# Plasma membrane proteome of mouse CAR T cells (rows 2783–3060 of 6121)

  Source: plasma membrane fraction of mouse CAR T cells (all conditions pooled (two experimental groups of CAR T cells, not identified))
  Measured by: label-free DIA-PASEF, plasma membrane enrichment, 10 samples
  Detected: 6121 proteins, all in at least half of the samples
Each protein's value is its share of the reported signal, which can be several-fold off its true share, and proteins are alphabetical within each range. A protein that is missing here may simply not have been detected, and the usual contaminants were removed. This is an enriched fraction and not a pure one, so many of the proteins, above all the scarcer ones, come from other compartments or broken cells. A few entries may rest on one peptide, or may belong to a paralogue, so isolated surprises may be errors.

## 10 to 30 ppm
  ATP-dependent translocase ABCB1 (Abcb1a) [P21447]
  Broad substrate specificity ATP-binding cassette transporter ABCG2 (Abcg2) [Q7TMS5]
  Actin-binding LIM protein 1 (Ablim1) [Q8K4G5]
  Isobutyryl-CoA dehydrogenase, mitochondrial (Acad8) [Q9D7B6]
  Arf-GAP with coiled-coil, ANK repeat and PH domain-containing protein 1 (Acap1) [Q8K2H4]
  Acetyl-coenzyme A synthetase 2-like, mitochondrial (Acss1) [Q99NB1]
  Actin-like protein 6A (Actl6a) [Q9Z2N8]
  N(4)-(beta-N-acetylglucosaminyl)-L-asparaginase (Aga) [Q64191]
  Arf-GAP domain and FG repeat-containing protein 1 (Agfg1) [Q8K2K6]
  Aldo-keto reductase family 1 member A1 (Akr1a1) [Q9JII6]
  GDP-Man:Man(3)GlcNAc(2)-PP-Dol alpha-1,2-mannosyltransferase (Alg11) [Q3TZM9]
  Alpha-ketoglutarate-dependent dioxygenase alkB homolog 7, mitochondrial (Alkbh7) [Q9D6Z0]
  THO complex subunit 4 (Alyref) [O08583]
  Adenine nucleotide translocase lysine N-methyltransferase (Antkmt) [Q501J2]
  MICOS complex subunit Mic26 (Apoo) [Q9DCZ4]
  Brefeldin A-inhibited guanine nucleotide-exchange protein 1 (Arfgef1) [G3X9K3]
  Actin-related protein 2/3 complex subunit 1A (Arpc1a) [Q9R0Q6]
  Isoaspartyl peptidase/L-asparaginase (Asrgl1) [Q8C0M9]
  ATP synthase F(0) complex subunit j, mitochondrial (Atp5mj) [P56379]
  Copper-transporting ATPase 1 (Atp7a) [Q64430]
  Bcl-2-like protein 1 (Bcl2l1) [Q64373]
  BolA-like protein 1 (Bola1) [Q9D8S9]
  BolA-like protein 3 (Bola3) [Q8CEI1]
  Calcium/calmodulin-dependent protein kinase type IV (Camk4) [P08414]
  C-C motif chemokine 1 (Ccl1) [P10146]
  Cerebral cavernous malformations protein 2 homolog (Ccm2) [Q8K2Y9]
  Cyclin-A2 (Ccna2) [P51943]
  Macrosialin (Cd68) [P31996]
  CD9 antigen (Cd9) [P40240]
  Cell division cycle protein 16 homolog (Cdc16) [Q8R349]
  CCAAT/enhancer-binding protein zeta (Cebpz) [P53569]
  CUGBP Elav-like family member 1 (Celf1) [P28659]
  Centrosomal protein of 170 kDa (Cep170) [Q6A065]
  Inactive glycosyltransferase 25 family member 3 (Cercam) [A3KGW5]
  Charged multivesicular body protein 1a (Chmp1a) [Q921W0]
  Charged multivesicular body protein 4b (Chmp4b) [Q9D8B3]
  Chloride intracellular channel protein 4 (Clic4) [Q9QYB1]
  Nuclear envelope phosphatase-regulatory subunit 1 (Cnep1r1) [Q3UJ81]
  CCR4-NOT transcription complex subunit 8 (Cnot8) [Q9D8X5]
  Centriolin (Cntrl) [A2AL36]
  Cytochrome c oxidase assembly factor 7 (Coa7) [Q921H9]
  Conserved oligomeric Golgi complex subunit 1 (Cog1) [Q9Z160]
  Conserved oligomeric Golgi complex subunit 4 (Cog4) [Q8R1U1]
  Conserved oligomeric Golgi complex subunit 8 (Cog8) [Q9JJA2]
  Catechol O-methyltransferase domain-containing protein 1 (Comtd1) [Q8BIG7]
  Coatomer subunit zeta-1 (Copz1) [P61924]
  Coronin-7 (Coro7) [Q9D2V7]
  Cytochrome c oxidase copper chaperone (Cox17) [P56394]
  Carboxypeptidase A4 (Cpa4) [Q6P8K8]
  Cleavage and polyadenylation specificity factor subunit 2 (Cpsf2) [O35218]
  Cleavage and polyadenylation specificity factor subunit 6 (Cpsf6) [Q6NVF9]
  Cathepsin Z (Ctsz) [Q9WUU7]
  Cullin-3 (Cul3) [Q9JLV5]
  Cullin-5 (Cul5) [Q9D5V5]
  Coxsackievirus and adenovirus receptor homolog (Cxadr) [P97792]
  Uncharacterized protein C6orf47 homolog (D17h6s53e) [Q9Z1R4]
  DDB1- and CUL4-associated factor 10 (Dcaf10) [A2AKB9]
  Deoxycytidine kinase (Dck) [P43346]
  DCN1-like protein 5 (Dcun1d5) [Q9CXV9]
  Epithelial discoidin domain-containing receptor 1 (Ddr1) [Q03146]
  DENN domain-containing protein 2D (Dennd2d) [Q91VV4]
  DnaJ homolog subfamily C member 11 (Dnajc11) [Q5U458]
  DnaJ homolog subfamily C member 5 (Dnajc5) [P60904]
  DnaJ homolog subfamily C member 8 (Dnajc8) [Q6NZB0]
  Deoxyribonuclease-1-like 1 (Dnase1l1) [Q9D7J6]
  Evolutionarily conserved signaling intermediate in Toll pathway, mitochondrial (Ecsit) [Q9QZH6]
  Enhancer of mRNA-decapping protein 3 (Edc3) [Q8K2D3]
  ER degradation-enhancing alpha-mannosidase-like protein 3 (Edem3) [Q2HXL6]
  EH domain-binding protein 1-like protein 1 (Ehbp1l1) [Q99MS7]
  Eukaryotic translation initiation factor 2D (Eif2d) [Q61211]
  Eukaryotic translation initiation factor 2 subunit 3, X-linked (Eif2s3x) [Q9Z0N1]
  Elongator complex protein 4 (Elp4) [Q9ER73]
  Endoplasmic reticulum membrane protein complex subunit 7 (Emc7) [Q9EP72]
  EMILIN-2 (Emilin2) [Q8K482]
  ENSEMBL:ENSBTAP00000014147
  Epidermal growth factor receptor substrate 15-like 1 (Eps15l1) [Q60902]
  Ergosterol biosynthetic protein 28 homolog (Erg28) [Q9ERY9]
  3'-5' exoribonuclease 1 (Eri1) [Q7TMF2]
  Nuclease EXOG, mitochondrial (Exog) [Q8C163]
  Exosome complex component 10 (Exosc10) [P56960]
  Exostosin-like 3 (Extl3) [Q9WVL6]
  Fatty-acid amide hydrolase 1 (Faah) [O08914]
  Fanconi anemia group I protein homolog (Fanci) [Q8K368]
  Tumor necrosis factor ligand superfamily member 6 (Faslg) [P41047]
  Pre-mRNA 3'-end-processing factor FIP1 (Fip1l1) [Q9D824]
  Peptidyl-prolyl cis-trans isomerase FKBP11 (Fkbp11) [Q9D1M7]
  Focadhesin (Focad) [A2AKG8]
  FAD-dependent oxidoreductase domain-containing protein 1 (Foxred1) [Q3TQB2]
  Frataxin, mitochondrial (Fxn) [O35943]
  Glucose-6-phosphatase 3 (G6pc3) [Q6NSQ9]
  Polypeptide N-acetylgalactosaminyltransferase 2 (Galnt2) [Q6PB93]
  Polypeptide N-acetylgalactosaminyltransferase 3 (Galnt3) [P70419]
  N-acetyllactosaminide alpha-1,3-galactosyltransferase (Ggta1) [P23336]
  Glomulin (Glmn) [Q8BZM1]
  Ganglioside GM2 activator (Gm2a) [Q60648]
  Glia maturation factor beta (Gmfb) [Q9CQI3]
  Glia maturation factor gamma (Gmfg) [Q9ERL7]
  Mannose-1-phosphate guanylyltransferase catalytic subunit beta (Gmppb) [Q8BTZ7]
  Bifunctional UDP-N-acetylglucosamine 2-epimerase/N-acetylmannosamine kinase (Gne) [Q91WG8]
  Golgin subfamily A member 2 (Golga2) [Q921M4]
  Golgi phosphoprotein 3 (Golph3) [Q9CRA5]
  Vesicle transport protein GOT1B (Golt1b) [Q9CR60]
  G-patch domain and KOW motifs-containing protein (Gpkow) [Q56A08]
  Glyoxylate reductase/hydroxypyruvate reductase (Grhpr) [Q91Z53]
  Glycogen synthase kinase-3 beta (Gsk3b) [Q9WV60]
  General transcription factor IIE subunit 1 (Gtf2e1) [Q9D0D5]
  Granzyme E (Gzme) [P08884]
  3'-5' exoribonuclease HELZ2 (Helz2) [E9QAM5]
  Homocysteine-responsive endoplasmic reticulum-resident ubiquitin-like domain member 1 protein (Herpud1) [Q9JJK5]
  17S U2 SnRNP complex component HTATSF1 (Htatsf1) [Q8BGC0]
  Isocitrate dehydrogenase [NADP] cytoplasmic (Idh1) [O88844]
  Interferon-induced 35 kDa protein homolog (Ifi35) [Q9D8C4]
  Insulin-like growth factor-binding protein 2 (Igfbp2) [P47877]
  Immunoglobulin superfamily member 8 (Igsf8) [Q8R366]
  Inhibitor of nuclear factor kappa-B kinase subunit beta (Ikbkb) [O88351]
  2-hydroxyacyl-CoA lyase 2 (Ilvbl) [Q8BU33]
  Inositol polyphosphate 5-phosphatase K (Inpp5k) [Q8C5L6]
  Integrator complex subunit 8 (Ints8) [Q80V86]
  Isochorismatase domain-containing protein 1 (Isoc1) [Q91V64]
  Kelch repeat and BTB domain-containing protein 11 (Kbtbd11) [Q8BNW9]
  Dolichyl-diphosphooligosaccharide--protein glycosyltransferase subunit KCP2 (Krtcap2) [Q5RL79]
  Kinase suppressor of Ras 1 (Ksr1) [Q61097]
  Protein KTI12 homolog (Kti12) [Q9D1R2]
  Endoribonuclease LACTB2 (Lactb2) [Q99KR3]
  Ragulator complex protein LAMTOR4 (Lamtor4) [Q8CF66]
  LIM domain-containing protein 1 (Limd1) [Q9QXD8]
  Lon protease homolog 2, peroxisomal (Lonp2) [Q9DBN5]
  Leupaxin (Lpxn) [Q99N69]
  Volume-regulated anion channel subunit LRRC8A (Lrrc8a) [Q80WG5]
  Large subunit GTPase 1 homolog (Lsg1) [Q3UM18]
  U6 snRNA-associated Sm-like protein LSm2 (Lsm2) [O35900]
  Alpha-mannosidase 2 (Man2a1) [P27046]
  MARVEL domain-containing protein 3 (Marveld3) [Q9D956]
  Acyl-coenzyme A thioesterase MBLAC2 (Mblac2) [Q8BL86]
  Guanine nucleotide exchange factor DBS (Mcf2l) [Q64096]
  Germinal-center associated nuclear protein (Mcm3ap) [Q9WUU9]
  Maternal embryonic leucine zipper kinase (Melk) [Q61846]
  Malonyl-CoA decarboxylase, mitochondrial (Mlycd) [Q99J39]
  MAGUK p55 subfamily member 7 (Mpp7) [Q8BVD5]
  Large ribosomal subunit protein uL10m (Mrpl10) [Q3TBW2]
  Large ribosomal subunit protein uL16m (Mrpl16) [Q99N93]
  Large ribosomal subunit protein uL18m (Mrpl18) [Q9CQL5]
  Large ribosomal subunit protein bL21m (Mrpl21) [Q9D1N9]
  Large ribosomal subunit protein uL3m (Mrpl3) [Q99N95]
  Large ribosomal subunit protein uL29m (Mrpl47) [Q8K2Y7]
  Large ribosomal subunit protein mL55 (Mrpl55) [Q9CZ83]
  Small ribosomal subunit protein uS10m (Mrps10) [Q80ZK0]
  Small ribosomal subunit protein uS11m (Mrps11) [Q9DCA2]
  Small ribosomal subunit protein mS33 (Mrps33) [Q9D2R8]
  mRNA turnover protein 4 homolog (Mrto4) [Q9D0I8]
  Mitochondrial peptide methionine sulfoxide reductase (Msra) [Q9D6Y7]
  Mitochondrial ribosome-associated GTPase 1 (Mtg1) [Q8R2R6]
  Metaxin-2 (Mtx2) [O88441]
  MYG1 exonuclease (Myg1) [Q9JK81]
  N-alpha-acetyltransferase 25, NatB auxiliary subunit (Naa25) [Q8BWZ3]
  Condensin complex subunit 2 (Ncaph) [Q8C156]
  F-box only protein 50 (Nccrp1) [G3X9C2]
  Neurochondrin (Ncdn) [Q9Z0E0]
  NADH dehydrogenase [ubiquinone] 1 alpha subcomplex subunit 11 (Ndufa11) [Q9D8B4]
  NADH dehydrogenase [ubiquinone] 1 alpha subcomplex subunit 2 (Ndufa2) [Q9CQ75]
  NADH dehydrogenase [ubiquinone] 1 alpha subcomplex subunit 5 (Ndufa5) [Q9CPP6]
  Acyl carrier protein, mitochondrial (Ndufab1) [Q9CR21]
  NADH dehydrogenase [ubiquinone] iron-sulfur protein 5 (Ndufs5) [Q99LY9]
  NADH dehydrogenase [ubiquinone] iron-sulfur protein 7, mitochondrial (Ndufs7) [Q9DC70]
  Adaptin ear-binding coat-associated protein 2 (Necap2) [Q9D1J1]
  Nucleoside diphosphate kinase A (Nme1) [P15532]
  U3 small nucleolar RNA-associated protein NOL7 (Nol7) [Q9D7Z3]
  Probable aminopeptidase NPEPL1 (Npepl1) [Q6NSR8]
  Cytosolic purine 5'-nucleotidase (Nt5c2) [Q3V1L4]
  NudC domain-containing protein 2 (Nudcd2) [Q9CQ48]
  Mitochondrial coenzyme A diphosphatase NUDT8 (Nudt8) [Q9CR24]
  Protein numb homolog (Numb) [Q9QZS3]
  2'-5'-oligoadenylate synthase 3 (Oas3) [Q8VI93]
  Oxysterol-binding protein-related protein 3 (Osbpl3) [Q9DBS9]
  Ubiquitin thioesterase OTUB1 (Otub1) [Q7TQI3]
  Mitochondrial inner membrane protein OXA1L (Oxa1l) [Q8BGA9]
  3-oxoacyl-[acyl-carrier-protein] synthase, mitochondrial (Oxsm) [Q9D404]
  Serine/threonine-protein kinase PAK 4 (Pak4) [Q8BTW9]
  Poly(A) polymerase alpha (Papola) [Q61183]
  Protein mono-ADP-ribosyltransferase PARP9 (Parp9) [Q8CAS9]
  Sister chromatid cohesion protein PDS5 homolog B (Pds5b) [Q4VA53]
  Protein pelota homolog (Pelo) [Q80X73]
  CDP-diacylglycerol--glycerol-3-phosphate 3-phosphatidyltransferase, mitochondrial (Pgs1) [Q8BHF7]
  Phosphatidylinositol 4-kinase type 2-alpha (Pi4k2a) [Q2TBE6]
  GPI-anchor transamidase component PIGU (Pigu) [Q8K358]
  Phosphatidylinositol 4,5-bisphosphate 3-kinase catalytic subunit delta isoform (Pik3cd) [O35904]
  Phosphatidylserine decarboxylase proenzyme, mitochondrial (Pisd) [Q8BSF4]
  Inactive phospholipase C-like protein 2 (Plcl2) [Q8K394]
  Patatin-like phospholipase domain-containing protein 2 (Pnpla2) [Q8BJ56]
  Calcium-independent phospholipase A2-gamma (Pnpla8) [Q8K1N1]
  Protein phosphatase methylesterase 1 (Ppme1) [Q8BVQ5]
  Serine/threonine-protein phosphatase 2A 56 kDa regulatory subunit gamma isoform (Ppp2r5c) [Q60996]
  PRA1 family protein 2 (Praf2) [Q9JIG8]
  5'-AMP-activated protein kinase subunit gamma-1 (Prkag1) [O54950]
  Pre-mRNA-processing factor 19 (Prpf19) [Q99KP6]
  Protein PRRC2B (Prrc2b) [Q7TPM1]
  Pituitary tumor-transforming gene 1 protein-interacting protein (Pttg1ip) [Q8R143]
  Transcriptional regulator protein Pur-beta (Purb) [O35295]
  tRNA pseudouridine synthase-like 1 (Pusl1) [A2ADA5]
  Periodic tryptophan protein 2 homolog (Pwp2) [Q8BU03]
  Paxillin (Pxn) [Q8VI36]
  Splicing factor C9orf78 homolog (Q3TQI7)
  Rab5 GDP/GTP exchange factor (Rabgef1) [Q9JM13]
  Ran-binding protein 3 (Ranbp3) [Q9CT10]
  Rap1 GTPase-GDP dissociation stimulator 1 (Rap1gds1) [E9Q912]
  Ras GTPase-activating protein 2 (Rasa2) [P58069]
  Pre-mRNA-splicing factor RBM22 (Rbm22) [Q8BHS3]
  Recombining binding protein suppressor of hairless (Rbpj) [P31266]
  CAAX prenyl protease 2 (Rce1) [P57791]
  Rho-related GTP-binding protein RhoH (Rhoh) [Q9D3G9]
  Ras and Rab interactor-like protein (Rinl) [Q80UW3]
  Receptor-interacting serine/threonine-protein kinase 1 (Ripk1) [Q60855]
  E3 ubiquitin-protein ligase RNF10 (Rnf10) [Q3UIW5]
  RNA-binding protein with serine-rich domain 1 (Rnps1) [Q99M28]
  Ribose-5-phosphate isomerase (Rpia) [P47968]
  Large ribosomal subunit protein eL24 (Rpl24) [Q8BP67]
  RNA 3'-terminal phosphate cyclase (RtcA) [Q9D7H3]
  Scaffold attachment factor B1 (Safb) [D3YXK2]
  Small COPII coat GTPase SAR1A (Sar1a) [P36536]
  U4/U6.U5 tri-snRNP-associated protein 1 (Sart1) [Q9Z315]
  DNA-binding protein SATB1 (Satb1) [Q60611]
  Protein strawberry notch homolog 2 (Sbno2) [Q7TNB8]
  Protein SCO1 homolog, mitochondrial (Sco1) [Q5SUC9]
  Succinate dehydrogenase assembly factor 2, mitochondrial (Sdhaf2) [Q8C6I2]
  Selenoprotein K (Selenok) [Q9JLJ1]
  Septin-11 (Septin11) [Q8C1B7]
  Serine incorporator 1 (Serinc1) [Q9QZI8]
  Leukocyte elastase inhibitor A (Serpinb1a) [Q9D154]
  Splicing factor 3B subunit 6 (Sf3b6) [P59708]
  NAD-dependent protein deacetylase sirtuin-1 (Sirt1) [Q923E4]
  Solute carrier family 12 member 7 (Slc12a7) [Q9WVL3]
  Adenosine 3'-phospho 5'-phosphosulfate transporter 1 (Slc35b2) [Q91ZN5]
  Large neutral amino acids transporter small subunit 4 (Slc43a2) [Q8CGA3]
  Probable RNA polymerase II nuclear localization protein SLC7A6OS (Slc7a6os) [Q7TPE5]
  Sodium/hydrogen exchanger 9 (Slc9a9) [Q8BZ00]
  STE20-like serine/threonine-protein kinase (Slk) [O54988]
  Stromal membrane-associated protein 1 (Smap1) [Q91VZ6]
  Structural maintenance of chromosomes protein 1A (Smc1a) [Q9CU62]
  Structural maintenance of chromosomes protein 2 (Smc2) [Q8CG48]
  Structural maintenance of chromosomes flexible hinge domain-containing protein 1 (Smchd1) [Q6P5D8]
  Smoothelin-like protein 2 (Smtnl2) [Q8CI12]
  Synaptosomal-associated protein 47 (Snap47) [Q8R570]
  Maspardin (Spg21) [Q9CQC8]
  Protein SGT1 homolog (Sugt1) [Q9CX34]
  Polycomb protein Suz12 (Suz12) [Q80U70]
  Synaptojanin-2-binding protein (Synj2bp) [Q9D6K5]
  Mitochondrial import inner membrane translocase subunit Tim17-B (Timm17b) [Q9Z0V7]
  Transmembrane emp24 domain-containing protein 3 (Tmed3) [Q78IS1]
  Protein kish-A (Tmem167a) [Q9CR64]
  Transmembrane protein 214 (Tmem214) [Q8BM55]
  Trinucleotide repeat-containing gene 6A protein (Tnrc6a) [Q3UHK8]
  Target of EGR1 protein 1 (Toe1) [Q9D2E2]
  Two pore calcium channel protein 1 (Tpcn1) [Q9EQJ0]
  Protein-tyrosine sulfotransferase 2 (Tpst2) [O88856]
  Translin (Tsn) [Q62348]
  Tetratricopeptide repeat protein 7A (Ttc7a) [Q8BGB2]
  Tubulin gamma-1 chain (Tubg1) [P83887]
  Thymidylate synthase (Tyms) [P07607]
  Ubiquilin-2 (Ubqln2) [Q9QZM0]
  Ubiquilin-4 (Ubqln4) [Q99NB8]
  Ubiquitin recognition factor in ER-associated degradation protein 1 (Ufd1) [P70362]
  Something about silencing protein 10 (Utp3) [Q9JI13]
  Synaptic vesicle membrane protein VAT-1 homolog (Vat1) [Q62465]
  Vacuolar protein-sorting-associated protein 36 (Vps36) [Q91XD6]
  Vesicle transport through interaction with t-SNAREs homolog 1A (Vti1a) [O89116]
  Wings apart-like protein homolog (Wapl) [Q65Z40]
  WD repeat and HMG-box DNA-binding protein 1 (Wdhd1) [P59328]
  WD repeat-containing protein 55 (Wdr55) [Q9CX97]
  WD repeat-containing protein 70 (Wdr70) [Q3TWF6]
  WAS/WASL-interacting protein family member 1 (Wipf1) [Q8K1I7]
  Threonylcarbamoyl-AMP synthase (Yrdc) [Q3U5F4]
  Zinc finger CCCH domain-containing protein 18 (Zc3h18) [Q0P678]
  Zinc finger C3HC-type protein 1 (Zc3hc1) [Q80YV2]
  Palmitoyltransferase ZDHHC13 (Zdhhc13) [Q9CWU2]
  Palmitoyltransferase ZDHHC15 (Zdhhc15) [Q8BGJ0]
  Palmitoyltransferase ZDHHC3 (Zdhhc3) [Q8R173]
  Outer kinetochore KNL1 complex subunit ZWINT (Zwint) [Q9CQU5]
  Zinc finger ZZ-type and EF-hand domain-containing protein 1 (Zzef1) [Q5SSH7]